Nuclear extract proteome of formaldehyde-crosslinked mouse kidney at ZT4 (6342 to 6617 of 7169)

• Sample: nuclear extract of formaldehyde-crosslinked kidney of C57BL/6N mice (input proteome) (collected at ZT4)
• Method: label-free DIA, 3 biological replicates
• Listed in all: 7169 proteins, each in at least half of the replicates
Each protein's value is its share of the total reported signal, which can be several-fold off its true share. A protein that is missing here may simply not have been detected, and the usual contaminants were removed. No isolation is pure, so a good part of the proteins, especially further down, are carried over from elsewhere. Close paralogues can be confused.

gene,name,abundance (ppm),annotated in
Sqle,Squalene monooxygenase,3.6,microsome membrane and endoplasmic reticulum
Pitpnc1,Cytoplasmic phosphatidylinositol transfer protein 1,3.6,cytoplasm and nucleus
Pitpnm1,Membrane-associated phosphatidylinositol transfer protein 1,3.6,cytoplasm and Golgi
Fbxo30,F-box only protein 30,3.6,
Wdr45b,WD repeat domain phosphoinositide-interacting protein 3,3.6,preautophagosomal structure and lysosome
Gmeb2,Glucocorticoid modulatory element-binding protein 2,3.6,nucleus and cytoplasm
Ppwd1,Peptidylprolyl isomerase domain and WD repeat-containing protein 1,3.6,nucleus
Znf771,Zinc finger protein 771,3.6,nucleus
Ugt1a10,"Ugt1a10 readthrough, UDP-glucuronosyltransferase",3.6,
Pitpnm2,Membrane-associated phosphatidylinositol transfer protein 2,3.6,endomembrane system and cytoplasm
Ncoa1,Nuclear receptor coactivator 1,3.6,nucleus
Nrbp1,Nuclear receptor-binding protein,3.6,cytoplasm and cell cortex
Paqr9,Membrane progesterone receptor epsilon,3.6,cell membrane
Ano10,Anoctamin-10,3.6,cell membrane
Zyg11b,Protein zyg-11 homolog B,3.6,
Cep97,Centrosomal protein of 97 kDa,3.6,cytoplasm and cytoskeleton
Tox4,TOX high mobility group box family member 4,3.6,nucleus and chromosome
Spout1,28S rRNA (uridine-N(3))-methyltransferase,3.6,cytoplasm and cytoskeleton
Mta3,Metastasis-associated protein MTA3,3.6,nucleus and cytoplasm
Fra10ac1,Protein FRA10AC1 homolog,3.6,nucleus
Pigr,Polymeric immunoglobulin receptor,3.6,cell membrane and secreted
Gramd4,GRAM domain-containing protein 4,3.5,mitochondrion and endoplasmic reticulum
Prnp,Major prion protein,3.5,cell membrane and Golgi
Ntn1,Netrin-1,3.5,secreted and cytoplasm
Mmrn1,Multimerin-1,3.5,secreted
Fto,Alpha-ketoglutarate-dependent dioxygenase FTO,3.5,nucleus and cytoplasm
Abcb8,Mitochondrial potassium channel ATP-binding subunit,3.5,mitochondrion
Wipi1,WD repeat domain phosphoinositide-interacting protein 1,3.5,Golgi and endosome
Slc25a45,Solute carrier family 25 member 45,3.5,mitochondrion
Iigp1,Interferon-inducible GTPase 1,3.5,cytoplasm and nucleus
Phyhipl,Phytanoyl-CoA hydroxylase-interacting protein-like,3.5,
Cnksr1,Connector enhancer of kinase suppressor of Ras 1,3.5,
Proser2,Proline and serine-rich protein 2,3.5,
Mcm2,DNA replication licensing factor MCM2,3.5,nucleus and chromosome
Gpbp1,Vasculin,3.5,nucleus
Sc5d,Lathosterol oxidase,3.5,endoplasmic reticulum
Gpatch11,G patch domain-containing protein 11,3.5,chromosome and centromere
Map3k15,Mitogen-activated protein kinase kinase kinase 15,3.5,
Col2a1,Collagen alpha-1(II) chain,3.5,secreted and extracellular space
Plxna1,Plexin-A1,3.5,cell membrane
Hgfac,Hepatocyte growth factor activator serine protease,3.5,secreted
Wnk4,Serine/threonine-protein kinase WNK4,3.5,cell junction and tight junction
Ehbp1,EH domain-binding protein 1,3.5,cytoplasm and membrane
Srfbp1,Serum response factor-binding protein 1,3.5,cytoplasm and perinuclear region
Parp10,Protein mono-ADP-ribosyltransferase PARP10,3.5,cytoplasm and nucleus
Cbl,E3 ubiquitin-protein ligase CBL,3.5,cytoplasm and cell membrane
Slc37a4,"Isoform of Q9D1F9, Solute carrier family 37 (glucose-6-phosphate transporter), member 4",3.5,
Gde1,Glycerophosphodiester phosphodiesterase 1,3.5,cell membrane and cytoplasmic vesicle membrane
Rexo4,RNA exonuclease 4,3.5,nucleus and nucleolus
Mga,MAX gene-associated protein,3.5,nucleus
Mtmr10,Myotubularin-related protein 10,3.5,
Glipr2,Golgi-associated plant pathogenesis-related protein 1,3.5,Golgi
Adarb1,Double-stranded RNA-specific editase 1,3.5,nucleus and nucleolus
Alg14,UDP-N-acetylglucosamine transferase subunit ALG14,3.5,endoplasmic reticulum
Svs6,Seminal vesicle secretory protein 6,3.4,secreted and extracellular space
Bcl9l,B-cell CLL/lymphoma 9-like protein,3.4,nucleus
Trpc4,Short transient receptor potential channel 4,3.4,cell membrane
Kifbp,KIF-binding protein,3.4,cytoplasm and cytoskeleton
R3hcc1,R3H and coiled-coil domain-containing protein 1,3.4,
Znf629,Zinc finger protein 629,3.4,nucleus
Pfkfb1,"6-phosphofructo-2-kinase/fructose-2,6-bisphosphatase 1",3.4,
Rab12,Ras-related protein Rab-12,3.4,recycling endosome membrane and lysosome
Ubash3a,Ubiquitin-associated and SH3 domain-containing protein A,3.4,cytoplasm and nucleus
Mgp,Matrix Gla protein,3.4,secreted
Map1b,Microtubule-associated protein 1B,3.4,cytoplasm and cytoskeleton
Tril,TLR4 interactor with leucine rich repeats,3.4,membrane
Ggt6,Glutathione hydrolase 6,3.4,membrane
Tyw1,S-adenosyl-L-methionine-dependent tRNA 4-demethylwyosine synthase TYW1,3.4,
Fam25a,Protein FAM25A,3.4,
Arhgap42,Rho GTPase-activating protein 42,3.4,
Sin3b,Paired amphipathic helix protein Sin3b,3.4,nucleus
Gstm6,Glutathione S-transferase Mu 6,3.4,cytoplasm
Slc5a11,Sodium/myo-inositol cotransporter 2,3.4,membrane and apical cell membrane
Ablim3,Actin-binding LIM protein 3,3.4,cytoplasm
Ppip5k2,Inositol hexakisphosphate and diphosphoinositol-pentakisphosphate kinase 2,3.4,cytoplasm and cytosol
Iap,IgE-binding protein,3.4,
Usp53,Ubiquitin carboxyl-terminal hydrolase 53,3.4,cell junction and tight junction
Sp4,Transcription factor Sp4,3.4,nucleus
Nsun6,tRNA (cytosine(72)-C(5))-methyltransferase NSUN6,3.4,cytoplasm
Tbl3,Transducin beta-like protein 3,3.3,nucleus and nucleolus
Stk11ip,Serine/threonine-protein kinase 11-interacting protein,3.3,cytoplasm
Pnisr,Arginine/serine-rich protein PNISR,3.3,nucleus
Znf131,Zinc finger protein 131,3.3,nucleus
C9orf72,Guanine nucleotide exchange factor C9orf72 homolog,3.3,nucleus and cytoplasm
Ppp4r1,Serine/threonine-protein phosphatase 4 regulatory subunit 1,3.3,
Ints9,Integrator complex subunit 9,3.3,nucleus and cytoplasm
Zzz3,ZZ-type zinc finger-containing protein 3,3.3,nucleus
Il6st,Interleukin-6 receptor subunit beta,3.3,cell membrane
Lnpk,Endoplasmic reticulum junction formation protein lunapark,3.3,endoplasmic reticulum
Soat1,Sterol O-acyltransferase 1,3.3,endoplasmic reticulum
Ica1,Islet cell autoantigen 1,3.3,cytoplasm and cytosol
Med14,Mediator of RNA polymerase II transcription subunit 14,3.3,nucleus
Lmbrd1,Lysosomal cobalamin transport escort protein LMBD1,3.3,endoplasmic reticulum and lysosome
Aga,N(4)-(beta-N-acetylglucosaminyl)-L-asparaginase,3.3,lysosome
Rlim,E3 ubiquitin-protein ligase RLIM,3.3,nucleus
Epx,Eosinophil peroxidase,3.3,cytoplasmic granule
Kxd1,KxDL motif-containing protein 1,3.3,lysosome
Arl8a,ADP-ribosylation factor-like protein 8A,3.3,late endosome membrane and lysosome
Ints7,Integrator complex subunit 7,3.3,nucleus and chromosome
Prr5,Proline-rich protein 5,3.3,
Timmdc1,"Complex I assembly factor TIMMDC1, mitochondrial",3.3,mitochondrion
Dop1b,Protein DOP1B,3.3,early endosome membrane and Golgi
2310009B15Rik,"Isoform of A0A0A6YWI4, RIKEN cDNA 2310009B15 gene",3.3,
Als2,Alsin,3.3,
Narf,Nuclear prelamin A recognition factor,3.3,nucleus
Setx,Probable helicase senataxin,3.3,nucleus and nucleoplasm
Prkd3,Serine/threonine-protein kinase D3,3.3,cytoplasm and membrane
Gse1,Genetic suppressor element 1,3.3,
Antxr2,Anthrax toxin receptor 2,3.2,membrane
Bbx,HMG box transcription factor BBX,3.2,nucleus
Rfc1,Replication factor C subunit 1,3.2,nucleus
Sdc1,Syndecan-1,3.2,membrane and secreted
Klf12,Krueppel-like factor 12,3.2,nucleus
Taok2,Serine/threonine-protein kinase TAO2,3.2,cytoplasmic vesicle membrane and cytoplasm
Dcun1d5,DCN1-like protein 5,3.2,nucleus and cytoplasm
Sts,Steryl-sulfatase,3.2,microsome membrane and endoplasmic reticulum
Chm,Rab proteins geranylgeranyltransferase component A 1,3.2,cytoplasm and cytosol
Rabggtb,Geranylgeranyl transferase type-2 subunit beta,3.2,
Cmtm6,CKLF-like MARVEL transmembrane domain-containing protein 6,3.2,cell membrane and early endosome membrane
Ilrun,Protein ILRUN,3.2,cytoplasm and nucleus
Pigq,Phosphatidylinositol N-acetylglucosaminyltransferase subunit Q,3.2,membrane
Kansl2,KAT8 regulatory NSL complex subunit 2,3.2,nucleus and mitochondrion
Pold1,DNA polymerase delta catalytic subunit,3.2,nucleus
Bend5,BEN domain-containing protein 5,3.2,
Tbc1d23,TBC1 domain family member 23,3.2,Golgi and cytoplasmic vesicle
Mdn1,"Isoform of J3QMC5, Midasin",3.2,
Ddhd1,Phospholipase DDHD1,3.2,cytoplasm
Plod1,"Procollagen-lysine,2-oxoglutarate 5-dioxygenase 1",3.2,rough endoplasmic reticulum membrane
Tamm41,"Phosphatidate cytidylyltransferase, mitochondrial",3.2,mitochondrion
Tcp11l2,T-complex protein 11-like protein 2,3.2,cytoplasm and cytoskeleton
Irs1,Insulin receptor substrate 1,3.1,cytoplasm and nucleus
Chlsn,Cholesin,3.1,secreted
Oscp1,Protein OSCP1,3.1,basal cell membrane
Dtna,Dystrobrevin alpha,3.1,cytoplasm and synapse
Nfatc1,"Nuclear factor of activated T-cells, cytoplasmic 1",3.1,cytoplasm and nucleus
Ccdc59,Thyroid transcription factor 1-associated protein 26,3.1,nucleus
Lmod1,Leiomodin-1,3.1,cytoplasm and myofibril
Ak5,Adenylate kinase isoenzyme 5,3.1,cytoplasm
Lsm10,U7 snRNA-associated Sm-like protein LSm10,3.1,nucleus
Wdr83,WD repeat domain-containing protein 83,3.1,cytoplasm and lysosome
Trpt1,tRNA 2'-phosphotransferase 1,3.1,
Cyp4f13,Cytochrome P450 CYP4F13,3.1,
Crybg1,Crystallin beta-gamma domain containing 1,3.1,
Evc2,Limbin,3.1,cell membrane and cytoplasm
Slc20a2,Sodium-dependent phosphate transporter 2,3.1,cell membrane and apical cell membrane
Utp15,U3 small nucleolar RNA-associated protein 15 homolog,3.1,nucleus and nucleolus
Trmt1l,tRNA (guanine(27)-N(2))-dimethyltransferase,3.1,nucleus and nucleolus
Rnf4,E3 ubiquitin-protein ligase RNF4,3.1,cytoplasm and nucleus
Itgb3,Integrin beta-3,3.1,cell membrane and cell projection
Plaur,Urokinase plasminogen activator surface receptor,3.1,cell membrane and secreted
Fmnl3,Formin-like protein 3,3.1,cytoplasm and cell membrane
Pgs1,"CDP-diacylglycerol--glycerol-3-phosphate 3-phosphatidyltransferase, mitochondrial",3.1,mitochondrion
Arb2a,Cotranscriptional regulator ARB2A,3,nucleus and cytoplasm
Zmym4,Zinc finger MYM-type protein 4,3,
Psmg2,Proteasome assembly chaperone 2,3,nucleus
Mknk1,MAP kinase-interacting serine/threonine-protein kinase 1,3,
Sec22a,Vesicle-trafficking protein SEC22a,3,endoplasmic reticulum
Asns,Asparagine synthetase [glutamine-hydrolyzing],3,
Uxt,Protein UXT,3,cytoplasm and nucleus
Pla2g6,85/88 kDa calcium-independent phospholipase A2,3,cytoplasm and cell membrane
Gna12,Guanine nucleotide-binding protein subunit alpha-12,3,cell membrane and lateral cell membrane
Rgl1,Ral guanine nucleotide dissociation stimulator-like 1,3,
Paxx,Protein PAXX,3,nucleus and chromosome
Tmem126b,"Complex I assembly factor TMEM126B, mitochondrial",3,mitochondrion
Mlxipl,Carbohydrate-responsive element-binding protein,3,nucleus
Bcat1,"Branched-chain-amino-acid aminotransferase, cytosolic",3,cytoplasm
Sox17,Transcription factor SOX-17,3,nucleus
Irf9,Interferon regulatory factor 9,3,nucleus
Pltp,Phospholipid transfer protein,3,secreted and nucleus
Ildr1,Immunoglobulin-like domain-containing receptor 1,3,cell membrane and cell junction
Cfap53,Cilia- and flagella-associated protein 53,3,cytoplasm and cytoskeleton
Arap2,"Arf-GAP with Rho-GAP domain, ANK repeat and PH domain-containing protein 2",3,cytoplasm
Mrm3,"rRNA methyltransferase 3, mitochondrial",3,mitochondrion
Knop1,Lysine-rich nucleolar protein 1,3,nucleus and nucleolus
Fbxl20,F-box/LRR-repeat protein 20,3,cytoplasm
Egfl7,Epidermal growth factor-like protein 7,2.9,secreted and extracellular space
Usp33,Ubiquitin carboxyl-terminal hydrolase 33,2.9,cytoplasm and perinuclear region
Rasa3,Ras GTPase-activating protein 3,2.9,
Inpp5a,Inositol polyphosphate-5-phosphatase A,2.9,cell membrane and cell projection
Wdr35,WD repeat-containing protein 35,2.9,cytoplasm and cytoskeleton
Kctd6,BTB/POZ domain-containing protein KCTD6,2.9,cytoplasm and myofibril
Serinc3,Serine incorporator 3,2.9,cell membrane and Golgi
Casz1,Zinc finger protein castor homolog 1,2.9,nucleus
Mcm5,DNA replication licensing factor MCM5,2.9,nucleus and chromosome
Wfs1,Wolframin,2.9,endoplasmic reticulum and cytoplasmic vesicle
Kcnab2,Voltage-gated potassium channel subunit beta-2,2.9,cytoplasm and membrane
Pdgfra,Platelet-derived growth factor receptor alpha,2.9,cell membrane and cell projection
Ifi211,Interferon-activable protein 211,2.9,nucleus
Phkb,Phosphorylase b kinase regulatory subunit beta,2.9,cell membrane
Slc19a1,Reduced folate transporter,2.9,cell membrane and apical cell membrane
Ccl21a,C-C motif chemokine 21a,2.9,secreted
Dnttip1,Deoxynucleotidyltransferase terminal-interacting protein 1,2.9,nucleus
Dtx3,Probable E3 ubiquitin-protein ligase DTX3,2.9,cytoplasm
Slco1a1,Solute carrier organic anion transporter family member 1A1,2.9,basolateral cell membrane
Ahsa2,Activator of 90 kDa heat shock protein ATPase homolog 2,2.9,
Syde1,Rho GTPase-activating protein SYDE1,2.9,
Abca9,ATP-binding cassette sub-family A member 9,2.9,membrane
F13a1,Coagulation factor XIII A chain,2.9,cytoplasm and secreted
Itgam,Integrin alpha-M,2.9,cell membrane and membrane raft
Kdsr,3-ketodihydrosphingosine reductase,2.9,endoplasmic reticulum
Msh2,DNA mismatch repair protein Msh2,2.9,nucleus and chromosome
Agap1,"Arf-GAP with GTPase, ANK repeat and PH domain-containing protein 1",2.9,cytoplasm
Bop1,Ribosome biogenesis protein BOP1,2.9,nucleus and nucleolus
Ago1,Protein argonaute-1,2.9,cytoplasm and p-body
Slc17a3,"Solute carrier family 17 (sodium phosphate), member 3",2.9,
Ibtk,Inhibitor of Bruton tyrosine kinase,2.9,cytoplasm and membrane
Stat2,Signal transducer and activator of transcription 2,2.8,cytoplasm and nucleus
Tep1,Telomerase protein component 1,2.8,nucleus and chromosome
Grk6,G protein-coupled receptor kinase 6,2.8,membrane
Hemk1,MTRF1L release factor glutamine methyltransferase,2.8,mitochondrion
Hfe,Hereditary hemochromatosis protein homolog,2.8,cell membrane
Zfp644,"Isoform of E9QA22, Zinc finger protein 644",2.8,
Vamp7,Vesicle-associated membrane protein 7,2.8,cytoplasmic vesicle and secretory vesicle membrane
Bach1,Transcription regulator protein BACH1,2.8,nucleus
Akt1,RAC-alpha serine/threonine-protein kinase,2.8,cytoplasm and nucleus
Plscr1,Phospholipid scramblase 1,2.8,cell membrane and nucleus
Trrap,Transformation/transcription domain-associated protein,2.8,nucleus
Kptn,KICSTOR complex protein kaptin,2.8,lysosome and cell projection
Nabp2,SOSS complex subunit B1,2.8,nucleus
Map2k7,Dual specificity mitogen-activated protein kinase kinase 7,2.8,nucleus and cytoplasm
Trex1,Three-prime repair exonuclease 1,2.8,nucleus and cytoplasm
Dnaaf5,Dynein axonemal assembly factor 5,2.8,cytoplasm and cytoplasmic granule
Avl9,Late secretory pathway protein AVL9 homolog,2.8,recycling endosome and membrane
Cyp24a1,"1,25-dihydroxyvitamin D(3) 24-hydroxylase, mitochondrial",2.8,mitochondrion
Tusc3,Dolichyl-diphosphooligosaccharide--protein glycosyltransferase subunit TUSC3,2.8,endoplasmic reticulum
Eurl,Protein EURL homolog,2.8,
Nefl,Neurofilament light polypeptide,2.8,cell projection and axon
Sp110,Sp110 nuclear body protein,2.8,nucleus
Clcn7,H(+)/Cl(-) exchange transporter 7,2.8,lysosome
Tmem97,Sigma intracellular receptor 2,2.8,rough endoplasmic reticulum membrane and nucleus
Mcm4,DNA replication licensing factor MCM4,2.8,nucleus and chromosome
Bmal1,Basic helix-loop-helix ARNT-like protein 1,2.8,nucleus and cytoplasm
Mapk8,Mitogen-activated protein kinase 8,2.8,cytoplasm and nucleus
F5,Coagulation factor V,2.8,secreted
Wdr74,WD repeat-containing protein 74,2.8,nucleus and nucleolus
Spryd3,SPRY domain containing 3,2.7,
Parn,Poly(A)-specific ribonuclease PARN,2.7,nucleus and cytoplasm
Cript,Cysteine-rich PDZ-binding protein,2.7,cytoplasm and synapse
R3hdm2,R3H domain-containing protein 2,2.7,nucleus
Crebbp,Histone lysine acetyltransferase CREBBP,2.7,cytoplasm and nucleus
Ctnnal1,Alpha-catulin,2.7,cytoplasm and cytoskeleton
Nxt2,NTF2-related export protein 2,2.7,nucleus and cytoplasm
Vkorc1,Vitamin K epoxide reductase complex subunit 1,2.7,endoplasmic reticulum
Mkrn1,E3 ubiquitin-protein ligase makorin-1,2.7,
Atp9b,Probable phospholipid-transporting ATPase IIB,2.7,Golgi
C1s1,Complement C1s-1 subcomponent,2.7,secreted and cell surface
Znf280d,Zinc finger protein 280D,2.7,nucleus
Cmah,Cytidine monophosphate-N-acetylneuraminic acid hydroxylase,2.7,cytoplasm and endoplasmic reticulum
Pcdh12,Protocadherin-12,2.7,cell membrane and cell junction
Lpxn,Leupaxin,2.7,cytoplasm and cell junction
Ppp3cb,Serine/threonine-protein phosphatase 2B catalytic subunit beta isoform,2.7,cytoplasm
Fig4,Polyphosphoinositide phosphatase,2.7,endosome membrane
Ccnt2,Cyclin-T2,2.7,cytoplasm and perinuclear region
Rfx5,DNA-binding protein Rfx5,2.7,nucleus
Rusf1,RUS family member 1,2.7,membrane
Cdkl5,Cyclin-dependent kinase-like 5,2.7,nucleus and cytoplasm
Chst14,Carbohydrate sulfotransferase 14,2.7,Golgi
Prkab2,5'-AMP-activated protein kinase subunit beta-2,2.7,
Ripk2,Receptor-interacting serine/threonine-protein kinase 2,2.7,cytoplasm and cell membrane
Relb,Transcription factor RelB,2.7,nucleus and cytoplasm
Xirp1,Xin actin-binding repeat-containing protein 1,2.7,cell junction and adherens junction
Nsmce2,E3 SUMO-protein ligase NSE2,2.7,nucleus and chromosome
Agpat5,1-acyl-sn-glycerol-3-phosphate acyltransferase epsilon,2.7,endoplasmic reticulum and nucleus
Arap3,"Arf-GAP with Rho-GAP domain, ANK repeat and PH domain-containing protein 3",2.7,cytoplasm and cell membrane
Mon1a,Vacuolar fusion protein MON1 homolog A,2.6,
Ubr5,E3 ubiquitin-protein ligase UBR5,2.6,nucleus and cytoplasm
Abcc1,Multidrug resistance-associated protein 1,2.6,cell membrane and basolateral cell membrane
Fads3,Fatty acid desaturase 3,2.6,endoplasmic reticulum
Cntrob,Centrobin,2.6,cytoplasm and cytoskeleton
Clip4,CAP-Gly domain-containing linker protein 4,2.6,
Dusp28,Dual specificity phosphatase 28,2.6,
Ift43,Intraflagellar transport protein 43 homolog,2.6,cytoplasm and cytoskeleton
Etnk1,Ethanolamine kinase 1,2.6,cytoplasm
Enpp5,Ectonucleotide pyrophosphatase/phosphodiesterase family member 5,2.6,secreted and membrane
Vkorc1l1,Vitamin K epoxide reductase complex subunit 1-like protein 1,2.6,endoplasmic reticulum
Rexo2,"Oligoribonuclease, mitochondrial",2.6,mitochondrion and cytoplasm